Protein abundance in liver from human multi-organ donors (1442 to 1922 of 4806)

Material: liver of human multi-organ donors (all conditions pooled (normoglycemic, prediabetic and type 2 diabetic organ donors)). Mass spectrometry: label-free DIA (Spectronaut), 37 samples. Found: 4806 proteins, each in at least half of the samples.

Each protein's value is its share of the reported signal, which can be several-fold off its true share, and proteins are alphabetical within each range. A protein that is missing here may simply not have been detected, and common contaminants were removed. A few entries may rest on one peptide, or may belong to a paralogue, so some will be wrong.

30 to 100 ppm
A0A0G2JRQ6 (Ig-like domain-containing protein); ABCA6 [Q8N139]; ABCC6 [A0A0G2JMG3]; ABCE1 [P61221]; ABHD10 [Q9NUJ1]; ACAD9 [Q9H845]; ACLY [P53396]; ACOT1 [Q86TX2]; ACSF2 [Q96CM8]; ACSF3 [Q4G176]; ACTR1A [P61163]; ADAM10 [O14672]; ADI1 [Q9BV57].
ADPRS [Q9NX46]; ADRM1 [Q16186]; AFMID [Q63HM1]; AGK [Q53H12]; AGPAT2 [O15120]; AGPAT3 [Q9NRZ7]; AHSA1 [O95433]; AIF1 [P55008]; AKAP12 [Q02952]; AKAP17A [Q02040]; ALDH16A1 [Q8IZ83]; ALYREF [Q86V81]; AMT [P48728].
AP1M1 [Q9BXS5]; AP2B1 [P63010]; AP2M1 [Q96CW1]; AP4E1 [Q9UPM8]; APOA2 [P02652]; APOB [P04114]; APOC4-APOC2 [K7ER74]; APOL2 [J3KQL8]; APOOL [Q6UXV4]; ARHGAP1 [Q07960]; ARHGAP29 [Q52LW3]; ARL6IP5 [O75915]; ARL8A [Q96BM9].
ARPC5L [Q9BPX5]; ARPP19 [P56211]; ARSL [P51690]; ATAD3A [Q9NVI7]; ATL3 [Q6DD88]; ATOX1 [O00244]; BCKDK [O14874]; BLVRA [P53004]; BTF3 [P20290]; BTF3L4 [Q96K17]; BZW1 [Q7L1Q6]; C1QB [P02746]; C1S [P09871].
C2orf72 [A6NCS6]; C4BPA [P04003]; C6 [P13671]; C6orf120 [Q7Z4R8]; CAMK2D [Q13557]; CAST [P20810]; CC2D1B [Q5T0F9]; CCDC47 [Q96A33]; CD14 [P08571]; CD163 [Q86VB7]; CDA [P32320]; CDH2 [P19022]; CFHR1 [Q03591].
CGN [Q9P2M7]; CHCHD1 [Q96BP2]; CHCHD3 [Q9NX63]; CHDH [Q8NE62]; CHMP1B [Q7LBR1]; CHMP7 [Q8WUX9]; CIAO1 [O76071]; CIRBP [Q14011]; CKAP4 [Q07065]; CLDN1 [O95832]; CLEC4G [Q6UXB4]; CLPTM1 [O96005]; CLTCL1 [P53675].
CNBP [P62633]; CNP [P09543]; CNTNAP5 [Q8WYK1]; COASY [Q13057]; COL3A1 [P02461]; COL4A1 [P02462]; COL4A2 [P08572]; COPG2 [Q9UBF2]; COPS8 [Q99627]; COPZ1 [P61923]; COQ9 [O75208]; CORO1C [Q9ULV4]; COX20 [Q5RI15].
CPQ [Q9Y646]; CPSF6 [Q16630]; CPT1A [P50416]; CPVL [Q9H3G5]; CREG1 [O75629]; CRIP1 [P50238]; CRIP2 [P52943]; CRKL [P46109]; CRYAB [P02511]; CSE1L [P55060]; CSNK2B [P67870]; CTNNB1 [P35222]; CTNNBL1 [Q8WYA6].
CTSA [P10619]; CTSS [P25774]; CTTN [Q14247]; CUTA [O60888]; CYBB [P04839]; CYFIP1 [Q7L576]; CYP4F11 [Q9HBI6]; DAZAP1 [Q96EP5]; DBNL [Q9UJU6]; DCTN2 [Q13561]; DDB1 [Q16531]; DDRGK1 [Q96HY6]; DDX17 [Q92841].
DHRS3 [O75911]; DHTKD1 [Q96HY7]; DIABLO [Q9NR28]; DIAPH1 [O60610]; DLAT [P10515]; DNAJA1 [P31689]; DNAJA3 [Q96EY1]; DNAJC10 [Q8IXB1]; DNAJC11 [Q9NVH1]; DNASE2 [O00115]; DNM2 [P50570]; DPM3 [Q9P2X0]; DSP [P15924].
DUSP23 [Q9BVJ7]; DYNC1I2 [Q13409]; EHBP1L1 [Q8N3D4]; EI24 [O14681]; EIF1B [O60739]; EIF2S2 [P20042]; EIF3I [Q13347]; EIF3K [Q9UBQ5]; EIF3L [Q9Y262]; EIF4G1 [Q04637]; ELAVL1 [Q15717]; ELMOD2 [Q8IZ81]; ELOVL5 [Q9NYP7].
ENO2 [P09104]; ENSA [O43768]; ERAP1 [Q9NZ08]; ERH [P84090]; ESYT1 [Q9BSJ8]; ETF1 [P62495]; EVA1A [Q9H8M9]; F11R [Q9Y624]; F2 [P00734]; FABP4 [P15090]; FABP5 [Q01469]; FAF2 [Q96CS3]; FAM3C [Q92520].
FARP1 [Q9Y4F1]; FARSB [Q9NSD9]; FBN1 [P35555]; FERMT2 [Q96AC1]; FGGY [Q96C11]; FHL1 [Q13642]; FKBP4 [Q02790]; FKBP5 [Q13451]; FKBP8 [Q14318]; FLOT2 [Q14254]; FUBP3 [Q96I24]; FUNDC2 [Q9BWH2]; FXN [Q16595].
GBP1 [P32455]; GCHFR [P30047]; GDI1 [P31150]; GET3 [O43681]; GGCT [O75223]; GIMAP4 [Q9NUV9]; GK [P32189]; GMPPA [Q96IJ6]; GMPR2 [Q9P2T1]; GNAI3 [P08754]; GNE [Q9Y223]; GNS [P15586]; GORASP2 [Q9H8Y8].
GPATCH1 [Q9BRR8]; GPHN [Q9NQX3]; GPT2 [Q8TD30]; GPX4 [P36969]; GRB2 [P62993]; GRPEL1 [Q9HAV7]; GSDMD [P57764]; GTPBP3 [Q969Y2]; H2AC20/H2AC18 [Q16777]; HARS1 [P12081]; HCLS1 [P14317]; HDHD5 [Q9BXW7]; HEBP2 [Q9Y5Z4].
HEPH [Q9BQS7]; HEXB [P07686]; HK1 [P19367]; HLA-DRA [P01903]; HMGCS1 [Q01581]; HMOX2 [P30519]; HNRNPH2 [P55795]; HNRNPUL1 [Q9BUJ2]; HP1BP3 [Q5SSJ5]; HSPB6 [O14558]; IARS1 [P41252]; IGHV3-23 [P01764]; IMMT [Q16891].
IMPA1 [P29218]; IMPDH1 [P20839]; ISYNA1 [Q9NPH2]; ITIH1 [P19827]; JUP [P14923]; KANK2 [Q63ZY3]; KDELR2 [P33947]; KIN [O60870]; KMO [O15229]; KRT7 [P08729]; LACTB [P83111]; LAMC1 [P11047]; LAMTOR5 [O43504].
LCN2 [P80188]; LGALS3 [P17931]; LGMN [Q99538]; LILRB1 [A0A087WSV6]; LIN7C [Q9NUP9]; LIPA [P38571]; LNPK [Q9C0E8]; LPA [P08519]; LRRC47 [Q8N1G4]; LSM3 [P62310]; LYPLAL1 [Q5VWZ2]; MACROD1 [Q9BQ69]; MAP2K1 [Q02750].
MAP4 [E7EVA0]; MARCKSL1 [P49006]; MATR3 [P43243]; MAVS [Q7Z434]; MCTS1 [Q9ULC4]; ME2 [P23368]; MED4 [Q9NPJ6]; METAP2 [P50579]; MGLL [Q99685]; MIA3 [Q5JRA6]; MKRN2 [Q9H000]; MMAA [Q8IVH4]; MPC2 [O95563].
MRPS14 [O60783]; MRRF [Q96E11]; MSMO1 [Q15800]; MT-ATP6 [P00846]; MTCH1 [Q9NZJ7]; MTMR10 [Q9NXD2]; MTX2 [O75431]; MYH11 [P35749]; MYH2 [Q9UKX2]; MYO18A [Q92614]; NAAA [Q02083]; NAGA [P17050]; NAP1L4 [Q99733].
NAXD [Q8IW45]; NDRG1 [Q92597]; NDUFA12 [Q9UI09]; NDUFA8 [P51970]; NDUFAB1 [O14561]; NDUFB1 [O75438]; NDUFB11 [Q9NX14]; NDUFS5 [O43920]; NDUFS7 [O75251]; NDUFS8 [O00217]; NEB [P20929]; NEFM [P07197]; NENF [Q9UMX5].
NHERF2 [Q15599]; NMD3 [Q96D46]; NMT1 [P30419]; NOMO3/NOMO2 [P69849]; NOP56 [O00567]; NPEPPS [P55786]; NPLOC4 [Q8TAT6]; NRAS [P01111]; NSF [P46459]; NSFL1C [Q9UNZ2]; NT5C2 [P49902]; NUCB2 [P80303]; NUDCD2 [Q8WVJ2].
NUDT16 [Q96DE0]; NUDT5 [Q9UKK9]; NUP54 [Q7Z3B4]; OGDHL [Q9ULD0]; OLFML1 [Q6UWY5]; OSBP [P22059]; OXCT1 [P55809]; PAFAH1B1 [P43034]; PAFAH1B2 [P68402]; PAK2 [Q13177]; PALM3 [A6NDB9]; PAPSS1 [O43252]; PARP1 [P09874].
PCNA [P12004]; PDAP1 [Q13442]; PDCD5 [O14737]; PDCD6IP [Q8WUM4]; PDHB [P11177]; PDZK1 [Q5T2W1]; PEAK1 [Q9H792]; PEMT [Q9UBM1]; PFDN1 [O60925]; PFKM [P08237]; PFKP [Q01813]; PGAM5 [Q96HS1]; PHKA2 [P46019].
PHPT1 [Q9NRX4]; PHYHD1 [Q5SRE7]; PHYKPL [Q8IUZ5]; PIGU [Q9H490]; PKP2 [Q99959]; PLD3 [Q8IV08]; PLP2 [Q04941]; PMM2 [O15305]; PMPCA [Q10713]; PMPCB [O75439]; PMVK [Q15126]; PNN [Q9H307]; POFUT1 [Q9H488].
POLDIP2 [Q9Y2S7]; POLR3A [O14802]; PPCS [Q9HAB8]; PPIL1 [Q9Y3C6]; PPP1CB [P62140]; PPP1R21 [Q6ZMI0]; PPP1R7 [Q15435]; PRAF2 [O60831]; PRPF19 [Q9UMS4]; PRPS1 [P60891]; PRPSAP1 [Q14558]; PRRC1 [Q96M27]; PRRC2A [P48634].
PRXL2A [Q9BRX8]; PSMA2 [P25787]; PSMB10 [P40306]; PSMB3 [P49720]; PSMB9 [P28065]; PSMD1 [Q99460]; PSMD11 [O00231]; PSMD4 [Q5VWC4]; PSMD5 [Q16401]; PSMD6 [Q15008]; PTER [Q96BW5]; PTPA [Q15257]; PYGM [P11217].
RAB11FIP1 [Q6WKZ4]; RAB21 [Q9UL25]; RAB43 [Q86YS6]; RAB8A [P61006]; RABGGTA [Q92696]; RAD23A [P54725]; RALB [P11234]; RALY [Q9UKM9]; RAP1A [P62834]; RBBP4 [Q09028]; RBMXL1 [Q96E39]; RBP4 [P02753]; RETSAT [Q6NUM9].
RGS3 [P49796]; RHOG [P84095]; RNASE2 [P10153]; RPS29 [P62273]; RTRAF [Q9Y224]; S100A13 [Q99584]; SACM1L [Q9NTJ5]; SAFB [Q15424]; SAP18 [O00422]; SARS2 [Q9NP81]; SAT2 [Q96F10]; SCAMP2 [O15127]; SDF2L1 [Q9HCN8].
SDS [P20132]; SELENOI [Q9C0D9]; SEPHS2 [Q99611]; SEPTIN2 [Q15019]; SEPTIN6 [Q14141]; SERPINB1 [P30740]; SERPINF2 [P08697]; SHFL [Q9NUL5]; SKP1 [P63208]; SLC16A1 [P53985]; SLC19A3 [Q9BZV2]; SLC22A1 [O15245]; SLC25A18 [Q9H1K4].
SLC31A1 [O15431]; SLC35A4 [L0R6Q1]; SLC39A7 [Q92504]; SLCO1B1 [Q9Y6L6]; SLCO1B3 [Q9NPD5]; SMIM20 [Q8N5G0]; SNRPA [P09012]; SNRPA1 [P09661]; SNRPD1 [P62314]; SNX2 [O60749]; SNX3 [O60493]; SNX5 [Q9Y5X3]; SORL1 [Q92673].
SRBD1 [Q8N5C6]; SRI [P30626]; SRP19 [P09132]; SRP72 [O76094]; SRP9 [P49458]; SSB [P05455]; SSR3 [Q9UNL2]; STAB2 [Q8WWQ8]; STARD10 [Q9Y365]; STARD5 [Q9NSY2]; STAT1 [P42224]; STAU1 [O95793]; STEAP4 [Q687X5].
STIM1 [Q13586]; STT3B [Q8TCJ2]; STXBP4 [Q6ZWJ1]; SUB1 [P53999]; SULT1B1 [O43704]; SUMF2 [Q8NBJ7]; SUMO1 [P63165]; SUPT4H1 [P63272]; SYNGR2 [O43760]; TAGLN [Q01995]; TARS1 [P26639]; TASOR [Q9UK61]; TBL2 [Q9Y4P3].
TGOLN2 [O43493]; THNSL1 [Q8IYQ7]; THRAP3 [Q9Y2W1]; THY1 [P04216]; TIMM9 [Q9Y5J7]; TLN2 [Q9Y4G6]; TM7SF2 [O76062]; TM9SF3 [Q9HD45]; TMED4 [Q7Z7H5]; TMEM109 [Q9BVC6]; TMEM126A [Q9H061]; TMEM198 [Q66K66]; TMEM33 [P57088].
TMEM43 [Q9BTV4]; TMPO [P42167]; TNKS1BP1 [Q9C0C2]; TNPO1 [Q92973]; TNS1 [Q9HBL0]; TOLLIP [Q9H0E2]; TOR1AIP2 [Q8NFQ8]; TP53BP2 [Q13625]; TPD52 [P55327]; TPP2 [P29144]; TRA2B [P62995]; TRIM25 [Q14258]; TRIM28 [Q13263].
TRIR [Q9BQ61]; TSPAN9 [O75954]; TTR [P02766]; TUBA4A [P68366]; TUBB6 [Q9BUF5]; TWF1 [Q12792]; TXNL1 [O43396]; TXNRD1 [Q16881]; TXNRD2 [Q9NNW7]; UBA2 [Q9UBT2]; UBE2K [P61086]; UBE2M [P61081]; UCHL3 [P15374].
UFL1 [O94874]; UFM1 [P61960]; UGT2A1 [Q9Y4X1]; UNG [P13051]; USP34 [Q70CQ2]; VAMP2 [P63027]; VPS29 [Q9UBQ0]; VPS52 [Q8N1B4]; WARS1 [P23381]; WDR77 [Q9BQA1]; XPNPEP1 [Q9NQW7]; XYLB [O75191]; ZYX [Q15942].